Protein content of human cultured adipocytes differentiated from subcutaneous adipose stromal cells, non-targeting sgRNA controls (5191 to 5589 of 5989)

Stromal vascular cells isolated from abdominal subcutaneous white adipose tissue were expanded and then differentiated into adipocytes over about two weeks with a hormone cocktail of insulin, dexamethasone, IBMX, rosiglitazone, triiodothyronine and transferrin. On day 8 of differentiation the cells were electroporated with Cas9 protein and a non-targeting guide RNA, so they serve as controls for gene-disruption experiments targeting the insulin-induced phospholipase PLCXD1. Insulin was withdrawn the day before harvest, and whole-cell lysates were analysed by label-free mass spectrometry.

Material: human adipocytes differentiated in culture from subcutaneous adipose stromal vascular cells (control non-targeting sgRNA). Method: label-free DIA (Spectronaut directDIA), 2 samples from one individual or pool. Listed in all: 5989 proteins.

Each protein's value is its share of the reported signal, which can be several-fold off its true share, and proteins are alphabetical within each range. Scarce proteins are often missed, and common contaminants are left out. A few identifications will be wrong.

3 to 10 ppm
ATP-binding cassette sub-family A member 2 (ABCA2); Arf-GAP with coiled-coil, ANK repeat and PH domain-containing protein 3 (ACAP3); Long-chain-fatty-acid--CoA ligase 5 (ACSL5); Disintegrin and metalloproteinase domain-containing protein 15 (ADAM15); A disintegrin and metalloproteinase with thrombospondin motifs 4 (ADAMTS4); ATPase family gene 2 protein homolog A (AFG2A); Arf-GAP with GTPase, ANK repeat and PH domain-containing protein 1 (AGAP1); Protein argonaute-3 (AGO3); Adenylate kinase isoenzyme 6 (AK6); A-kinase anchor protein 10, mitochondrial (AKAP10); AKT-interacting protein (AKTIP); Alpha-1,2-mannosyltransferase ALG9 (ALG9); Polyunsaturated fatty acid lipoxygenase ALOX15B (ALOX15B); Angiomotin-like protein 2 (AMOTL2); AMP deaminase 3 (AMPD3); Ankyrin repeat and IBR domain-containing protein 1 (ANKIB1); Ankyrin repeat domain-containing protein 35 (ANKRD35); AP-1 complex subunit sigma-1A (AP1S1).
AP-5 complex subunit mu-1 (AP5M1); Amyloid-beta A4 precursor protein-binding family A member 3 (APBA3); Rho GTPase-activating protein 12 (ARHGAP12); Rho GTPase-activating protein 21 (ARHGAP21); Rho GTPase-activating protein 29 (ARHGAP29); Rho GTPase-activating protein 6 (ARHGAP6); Rho guanine nucleotide exchange factor 18 (ARHGEF18); AT-rich interactive domain-containing protein 2 (ARID2); Aryl hydrocarbon receptor nuclear translocator (ARNT); ARPIN-AP3S2 readthrough, Arpin (ARPIN-AP3S2); Ankyrin repeat and SOCS box protein 1 (ASB1); Set1/Ash2 histone methyltransferase complex subunit ASH2 (ASH2L); Autophagy-related protein 2 homolog A (ATG2A); Serine-protein kinase ATM (ATM); Ataxin-1-like (ATXN1L); Cell death regulator Aven (AVEN); Beta-1,4-galactosyltransferase 4 (B4GALT4); BBSome complex member BBS5 (BBS5).
Beclin-1 (BECN1); Protein bicaudal C homolog 1 (BICC1); Bridge-like lipid transfer protein family member 1 (BLTP1); Bridge-like lipid transfer protein family member 3B (BLTP3B); BMP-2-inducible protein kinase (BMP2K); Lys-63-specific deubiquitinase BRCC36 (BRCC3); BTB/POZ domain-containing protein 2 (BTBD2); Isoform of Q8IXM2, Chromosome 17 open reading frame 49 (C17orf49); UPF0729 protein C18orf32 (C18orf32); Bombesin receptor-activated protein C6orf89 (C6orf89); UPF0488 protein C8orf33 (C8orf33); Splicing factor C9orf78 (C9orf78); CDK2-associated and cullin domain-containing protein 1 (CACUL1); Calcium homeostasis modulator protein 5 (CALHM5); E3 ubiquitin-protein ligase Hakai (CBLL1); Chromobox protein homolog 1 (CBX1); Cyclin-K (CCNK); Cell cycle progression protein 1 (CCPG1).
Hsp90 co-chaperone Cdc37-like 1 (CDC37L1); Cyclin-dependent kinase 17 (CDK17); Cyclin-dependent kinase 19 (CDK19); Mitochondrial tRNA methylthiotransferase CDK5RAP1 (CDK5RAP1); Cell migration-inducing and hyaluronan-binding protein (CEMIP); Centrosomal protein of 41 kDa (CEP41); Cilia- and flagella-associated protein 36 (CFAP36); Cytosolic iron-sulfur assembly component 3 (CIAO3); H(+)/Cl(-) exchange transporter 6 (CLCN6); Protein CLEC16A (CLEC16A); Cx9C motif-containing protein 4 (CMC4); Protein CMSS1 (CMSS1); CCR4-NOT transcription complex subunit 11 (CNOT11); CCR4-NOT transcription complex subunit 4 (CNOT4); CCR4-NOT transcription complex subunit 6-like (CNOT6L); Cytochrome c oxidase assembly protein COX11, mitochondrial (COX11); Ceramide-1-phosphate transfer protein (CPTP); Protein cereblon (CRBN).
Very large A-kinase anchor protein (CRYBG3); Cystatin-C (CST3); Cullin-9 (CUL9); Disheveled-associated activator of morphogenesis 1 (DAAM1); DDB1- and CUL4-associated factor 11 (DCAF11); DDB1- and CUL4-associated factor 6 (DCAF6); DDB1- and CUL4-associated factor 7 (DCAF7); Probable ATP-dependent RNA helicase DDX20 (DDX20); Differentially expressed in FDCP 8 homolog (DEF8); DENN domain-containing protein 5A (DENND5A); GATOR1 complex protein DEPDC5 (DEPDC5); Decreased expression in renal and prostate cancer protein (DERPC); Diacylglycerol kinase theta (DGKQ); Putative pre-mRNA-splicing factor ATP-dependent RNA helicase DHX32 (DHX32); Disks large homolog 5 (DLG5); Myotonin-protein kinase (DMPK); DnaJ homolog subfamily B member 4 (DNAJB4); DnaJ homolog subfamily C member 1 (DNAJC1).
DnaJ homolog subfamily C member 16 (DNAJC16); DnaJ homolog subfamily C member 17 (DNAJC17); Deoxyribonuclease-1-like 1 (DNASE1L1); Deoxynucleotidyltransferase terminal-interacting protein 2 (DNTTIP2); Zinc finger protein ubi-d4 (DPF2); Dr1-associated corepressor (DRAP1); Dermatan-sulfate epimerase-like protein (DSEL); Dystrobrevin alpha (DTNA); tRNA-dihydrouridine(20) synthase [NAD(P)+]-like (DUS2); Segment polarity protein dishevelled homolog DVL-3 (DVL3); Eukaryotic elongation factor 2 kinase (EEF2K); RNA polymerase II elongation factor ELL (ELL); Bis(5'-adenosyl)-triphosphatase ENPP4 (ENPP4); E1A-binding protein p400 (EP400); Ephrin type-B receptor 2 (EPHB2); Laforin (EPM2A); Receptor tyrosine-protein kinase erbB-2 (ERBB2); General transcription and DNA repair factor IIH helicase/translocase subunit XPB (ERCC3).
ETS domain-containing transcription factor ERF (ERF); EVI5-like protein (EVI5L); Envoplakin (EVPL); Fanconi anemia core complex-associated protein 100 (FAAP100); FAST kinase domain-containing protein 5, mitochondrial (FASTKD5); F-box/LRR-repeat protein 20 (FBXL20); F-box only protein 11 (FBXO11); F-box only protein 17 (FBXO17); F-box only protein 38 (FBXO38); F-box only protein 6 (FBXO6); F-box only protein 9 (FBXO9); F-BAR and double SH3 domains protein 1 (FCHSD1); Fasciculation and elongation protein zeta-2 (FEZ2); FYVE, RhoGEF and PH domain-containing protein 1 (FGD1); FYVE, RhoGEF and PH domain-containing protein 4 (FGD4); FHF complex subunit HOOK-interacting protein 1B (FHIP1B); FHF complex subunit HOOK-interacting protein 2B (FHIP2B); Filamin A-interacting protein 1-like (FILIP1L).
Formin-binding protein 4 (FNBP4); Folylpolyglutamate synthase, mitochondrial (FPGS); tRNA (cytidine(32)/guanosine(34)-2'-O)-methyltransferase (FTSJ1); FUN14 domain-containing protein 2 (FUNDC2); Frizzled-2 (FZD2); Polypeptide N-acetylgalactosaminyltransferase 11 (GALNT11); Isoform of Q86SF2, Glyco_trans_2-like domain-containing protein (GALNT7); Neutral alpha-glucosidase C (GANC); Neuromodulin (GAP43); GRB2-associated and regulator of MAPK protein 1 (GAREM1); GAS2-like protein 1 (GAS2L1); Grancalcin (GCA); Intron Large complex component GCFC2 (GCFC2); Isoform of Q8TB36, Ganglioside-induced differentiation-associated protein 1 (GDAP1); ADP-ribosylation factor-binding protein GGA2 (GGA2); GRB10-interacting GYF protein 1 (GIGYF1); Gap junction gamma-1 protein (GJC1); mRNA export factor GLE1 (GLE1).
Guanine nucleotide-binding protein G(I)/G(S)/G(O) subunit gamma-11 (GNG11); G patch domain-containing protein 8 (GPATCH8); Phospholipid hydroperoxide glutathione peroxidase GPX4 (GPX4); Glutathione S-transferase C-terminal domain-containing protein (GSTCD); Transcription initiation factor IIE subunit beta (GTF2E2); General transcription factor IIH subunit 1 (GTF2H1); General transcription factor 3C polypeptide 4 (GTF3C4); Histone H3.1 (H3C1); Histidine--tRNA ligase, mitochondrial (HARS2); Methyltransferase HEMK2 (HEMK2); Hypermethylated in cancer 1 protein (HIC1); Helicase-like transcription factor (HLTF); High mobility group protein HMG-I/HMG-Y (HMGA1); High mobility group protein B3 (HMGB3); Heat shock factor-binding protein 1 (HSBP1); (3R)-3-hydroxyacyl-CoA dehydrogenase (HSD17B8); Checkpoint protein HUS1 (HUS1); Inhibitor of Bruton tyrosine kinase (IBTK).
Intercellular adhesion molecule 1 (ICAM1); NF-kappa-B essential modulator (IKBKG); Inositol monophosphatase 2 (IMPA2); Phosphatidylinositol 3,4,5-trisphosphate 5-phosphatase 2 (INPPL1); Integrator complex subunit 11 (INTS11); Integrator complex subunit 4 (INTS4); Integrator complex subunit 6 (INTS6); Integrator complex subunit 9 (INTS9); Interleukin-1 receptor-associated kinase 1 (IRAK1); Interferon regulatory factor 2-binding protein 1 (IRF2BP1); Pre-mRNA-splicing factor ISY1 homolog (ISY1); KICSTOR complex protein ITFG2 (ITFG2); Intersectin-2 (ITSN2); Protein jagged-1 (JAG1); Histone acetyltransferase KAT7 (KAT7); Kelch repeat and BTB domain-containing protein 11 (KBTBD11); Sickle tail protein homolog (KIAA1217); Kinesin-like protein KIF16B (KIF16B).
Kinesin-like protein KIF3A (KIF3A); Kelch-like protein 11 (KLHL11); KICSTOR complex protein kaptin (KPTN); LETM1 domain-containing protein 1 (LETMD1); G-protein coupled receptor-associated protein LMBRD2 (LMBRD2); Protein-lysine 6-oxidase (LOX); Lysyl oxidase homolog 4 (LOXL4); Lysophosphatidylcholine acyltransferase 2 (LPCAT2); Lipopolysaccharide-responsive and beige-like anchor protein (LRBA); Leucine-rich repeat-containing protein 41 (LRRC41); Leucine-rich repeat-containing protein 42 (LRRC42); E3 ubiquitin-protein ligase LRSAM1 (LRSAM1); Protein LSM14 homolog A (LSM14A); U6 snRNA-associated Sm-like protein LSm7 (LSM7); Latent-transforming growth factor beta-binding protein 1 (LTBP1); Latent-transforming growth factor beta-binding protein 3 (LTBP3); Luc7-like protein 3 (LUC7L3); Mastermind-like protein 2 (MAML2).
Microtubule-associated protein tau (MAPT); Membrane-bound glycerophospholipid O-acyltransferase 2 (MBOAT2); Colorectal mutant cancer protein (MCC); DNA replication licensing factor MCM3 (MCM3); DNA replication licensing factor MCM6 (MCM6); Mitochondrial calcium uniporter regulator 1 (MCUR1); Mediator of RNA polymerase II transcription subunit 9 (MED9); N(6)-adenosine-methyltransferase catalytic subunit METTL3 (METTL3); Microfibrillar-associated protein 5 (MFAP5); Matrix Gla protein (MGP); MICOS complex subunit MIC13 (MICOS13); Isoform of Q6PJG2, Mitotic deacetylase-associated SANT domain protein (MIDEAS); Max-like protein X (MLX); Matrix metalloproteinase-15 (MMP15); Molybdenum cofactor sulfurase (MOCOS); MAGUK p55 subfamily member 7 (MPP7); Large ribosomal subunit protein uL16m (MRPL16); Small ribosomal subunit protein uS15m (MRPS15).
Myotubularin-related protein 12 (MTMR12); Methionine synthase reductase (MTRR); Mitochondrial ubiquitin ligase activator of NFKB 1 (MUL1); Interferon-induced GTP-binding protein Mx2 (MX2); Myosin-14 (MYH14); Myosin light chain kinase, smooth muscle (MYLK); N-acetylglucosamine-1-phosphodiester alpha-N-acetylglucosaminidase (NAGPA); Alpha/beta-tubulin-N-acetyltransferase 9 (NAT9); Nucleoporin NDC1 (NDC1); NEDD4 family-interacting protein 1 (NDFIP1); Complex I intermediate-associated protein 30, mitochondrial (NDUFAF1); NADH dehydrogenase (ubiquinone) complex I, assembly factor 6 (NDUFAF6); Neuronal growth regulator 1 (NEGR1); Neurofascin (NFASC); Nuclear factor of activated T-cells, cytoplasmic 4 (NFATC4); Nipped-B-like protein (NIPBL); Notchless protein homolog 1 (NLE1); N-myc-interactor (NMI).
Nucleolar complex protein 3 homolog (NOC3L); Nucleolar complex protein 4 homolog (NOC4L); Nucleolar protein 10 (NOL10); Nucleolar and coiled-body phosphoprotein 1 (NOLC1); 28S rRNA (cytosine(4447)-C(5))-methyltransferase (NOP2); Nucleolar protein 9 (NOP9); Nitric oxide synthase-interacting protein (NOSIP); Neurogenic locus notch homolog protein 3 (NOTCH3); Nuclear receptor-binding factor 2 (NRBF2); Kinetochore-associated protein NSL1 homolog (NSL1); 28S rRNA (cytosine-C(5))-methyltransferase (NSUN5); Netrin-G1 (NTNG1); Nuclear RNA export factor 1 (NXF1); OCIA domain-containing protein 2 (OCIAD2); Oligophrenin-1 (OPHN1); Protein PALS1 (PALS1); Pannexin-1 (PANX1); Protein mono-ADP-ribosyltransferase PARP9 (PARP9).
Pre-mRNA cleavage complex 2 protein Pcf11 (PCF11); mRNA (2'-O-methyladenosine-N(6)-)-methyltransferase (PCIF1); Dual specificity calcium/calmodulin-dependent 3',5'-cyclic nucleotide phosphodiesterase 1B (PDE1B); PDZ domain-containing protein 8 (PDZD8); E3 ubiquitin-protein ligase PDZRN3 (PDZRN3); Peroxisome biogenesis factor 10 (PEX10); GPI inositol-deacylase (PGAP1); Phagosome assembly factor 1 (PHAF1); GPI ethanolamine phosphate transferase 1 (PIGN); Placenta-specific protein 9 (PLAC9); Phospholipase D1 (PLD1); Pleckstrin homology domain-containing family M member 1 (PLEKHM1); Pleckstrin homology domain-containing family M member 2 (PLEKHM2); Polyisoprenoid diphosphate/phosphate phosphohydrolase PLPP6 (PLPP6); Phospholipid scramblase 4 (PLSCR4); Plexin-A2 (PLXNA2); Probable thioesterase PNKD (PNKD); Pogo transposable element with ZNF domain (POGZ).
DNA polymerase lambda (POLL); Protein O-mannose kinase (POMK); Inositol hexakisphosphate and diphosphoinositol-pentakisphosphate kinase 1 (PPIP5K1); Serine/threonine-protein phosphatase 2A 56 kDa regulatory subunit beta isoform (PPP2R5B); Serine/threonine-protein kinase D3 (PRKD3); cGMP-dependent protein kinase 2 (PRKG2); Protein arginine N-methyltransferase 9 (PRMT9); Pre-mRNA-splicing factor 38A (PRPF38A); Proline-rich protein 12 (PRR12); Serine protease 23 (PRSS23); PH and SEC7 domain-containing protein 3 (PSD3); PSME3-interacting protein (PSME3IP1); Protein tyrosine phosphatase type IVA 2 (PTP4A2); Receptor-type tyrosine-protein phosphatase S (PTPRS); Peptidyl-tRNA hydrolase (PTRH1); Queuine tRNA-ribosyltransferase accessory subunit 2 (QTRT2); Ras-related protein Rab-24 (RAB24); Rab GTPase-binding effector protein 2 (RABEP2).
Double-strand-break repair protein rad21 homolog (RAD21); Isoform of Q6GYQ0, Rap-GAP domain-containing protein (RALGAPA1); Ral GTPase-activating protein subunit alpha-2 (RALGAPA2); Ras-specific guanine nucleotide-releasing factor RalGPS2 (RALGPS2); Rap guanine nucleotide exchange factor 1 (RAPGEF1); Ras GTPase-activating protein 2 (RASA2); RNA-binding protein 27 (RBM27); RNA-binding protein 28 (RBM28); Recombining binding protein suppressor of hairless (RBPJ); Reticulophagy regulator 1 (RETREG1); DNA-binding protein RFX5 (RFX5); RAB6A-GEF complex partner protein 2 (RGP1); Regulator of G-protein signaling 10 (RGS10); Telomere-associated protein RIF1 (RIF1); Ribosomal oxygenase 1 (RIOX1); E3 ubiquitin-protein transferase RMND5A (RMND5A); Isoform of Q5TBB1, Ribonuclease H2 subunit B (RNASEH2B); E3 ubiquitin-protein ligase RING2 (RNF2).
Ribonuclease P protein subunit p21 (RPP21); Ribosomal protein S6 kinase alpha-4 (RPS6KA4); Ribosomal protein S6 kinase delta-1 (RPS6KC1); Mitochondrial mRNA pseudouridine synthase RPUSD3 (RPUSD3); RRP15-like protein (RRP15); Rhotekin (RTKN); RWD domain-containing protein 4 (RWDD4); Protein S100-A3 (S100A3); Protein Smaug homolog 1 (SAMD4A); Histone deacetylase complex subunit SAP130 (SAP130); Protein strawberry notch homolog 1 (SBNO1); Splicing factor, arginine/serine-rich 19 (SCAF1); Protein SCAF11 (SCAF11); Epimerase family protein SDR39U1 (SDR39U1); Sentrin-specific protease 1 (SENP1); Septin-6 (SEPTIN6); Secretion-regulating guanine nucleotide exchange factor (SERGEF); Plasminogen activator inhibitor 1 (SERPINE1).
Sestrin-2 (SESN2); Histone-lysine N-methyltransferase SETDB1 (SETDB1); Vesicle transport protein SFT2B (SFT2D2); SH2 domain-containing protein 4A (SH2D4A); NAD-dependent protein deacetylase sirtuin-1 (SIRT1); NAD-dependent protein deacylase sirtuin-6 (SIRT6); Proton-coupled zinc antiporter SLC30A5 (SLC30A5); GDP-fucose transporter 1 (SLC35C1); Zinc transporter ZIP6 (SLC39A6); Sodium/hydrogen exchanger 6 (SLC9A6); SWI/SNF-related matrix-associated actin-dependent regulator of chromatin subfamily A member 5 (SMARCA5); Structural maintenance of chromosomes protein 6 (SMC6); Survival motor neuron protein (SMN1); Vacuolar-sorting protein SNF8 (SNF8); Alpha-1-syntrophin (SNTA1); Sorting nexin-14 (SNX14); Sterol O-acyltransferase 1 (SOAT1); Ankyrin repeat domain-containing protein SOWAHC (SOWAHC).
Msx2-interacting protein (SPEN); 28S rRNA (uridine-N(3))-methyltransferase (SPOUT1); Polyprenal reductase (SRD5A3); Serine/arginine repetitive matrix protein 1 (SRRM1); Suppressor of tumorigenicity 7 protein (ST7); Serine/threonine-protein kinase STK11 (STK11); Sushi, von Willebrand factor type A, EGF and pentraxin domain-containing protein 1 (SVEP1); SUZ RNA-binding domain-containing (SZRD1); tRNA (guanosine(18)-2'-O)-methyltransferase TARBP1 (TARBP1); RISC-loading complex subunit TARBP2 (TARBP2); TBC1 domain family member 20 (TBC1D20); Transducin beta-like protein 3 (TBL3); Transcription factor 12 (TCF12); Tyrosyl-DNA phosphodiesterase 2 (TDP2); THUMP domain-containing protein 1 (THUMPD1); Transmembrane and coiled-coil domains protein 1 (TMCC1); Transmembrane protein 115 (TMEM115); Transmembrane protein 131 (TMEM131).
Tumor necrosis factor receptor superfamily member 1A (TNFRSF1A); TRAF3-interacting protein 1 (TRAF3IP1); E3 ubiquitin-protein ligase TRIM33 (TRIM33); Tetratricopeptide repeat protein 4 (TTC4); TELO2-interacting protein 2 (TTI2); Terminal uridylyltransferase 7 (TUT7); Thioredoxin domain-containing protein 11 (TXNDC11); Thioredoxin-interacting protein (TXNIP); Tyrosine-protein kinase receptor TYRO3 (TYRO3); Protein unc-13 homolog B (UNC13B); Netrin receptor UNC5B (UNC5B); Ubiquinol-cytochrome c reductase complex assembly factor 4 (UQCC4); Ubiquitin carboxyl-terminal hydrolase 16 (USP16); Ubiquitin carboxyl-terminal hydrolase 28 (USP28); Ubiquitin carboxyl-terminal hydrolase 32 (USP32); Vascular endothelial growth factor D (VEGFD); Vimentin-type intermediate filament-associated coiled-coil protein (VMAC); Serine/threonine-protein kinase VRK1 (VRK1).
Wings apart-like protein homolog (WAPL); WASH complex subunit 2C (WASHC2C); WD repeat-containing protein 20 (WDR20); pre-mRNA 3' end processing protein WDR33 (WDR33); WD repeat-containing protein 41 (WDR41); GATOR2 complex protein WDR59 (WDR59); NEDD4-like E3 ubiquitin-protein ligase WWP2 (WWP2); DNA repair protein complementing XP-C cells (XPC); Zinc finger and BTB domain-containing protein 1 (ZBTB1); Zinc finger and BTB domain-containing protein 7A (ZBTB7A); Endoribonuclease ZC3H12A (ZC3H12A); Zinc finger CCCH domain-containing protein 18 (ZC3H18); Zinc finger E-box-binding homeobox 2 (ZEB2); Protein zer-1 homolog (ZER1); Zinc finger FYVE domain-containing protein 9 (ZFYVE9); Zinc fingers and homeoboxes protein 2 (ZHX2); Zinc finger MYM-type protein 4 (ZMYM4); MYND-type zinc finger-containing chromatin reader ZMYND8 (ZMYND8).
Zinc finger protein 787 (ZNF787); Zinc finger protein 830 (ZNF830); Zinc finger HIT domain-containing protein 2 (ZNHIT2).